# Rpl7, Uncharacterized protein in Cavia porcellus

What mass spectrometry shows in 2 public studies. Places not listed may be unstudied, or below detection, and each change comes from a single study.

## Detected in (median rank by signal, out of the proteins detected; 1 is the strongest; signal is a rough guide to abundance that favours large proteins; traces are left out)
sclera; no. 670 of 6100 (1 study)
choroid; no. 1100 of 6700 (1 study)
cochlea; no. 520 of 1300 (1 study)
retina; no. 1300 of 6600 (1 study)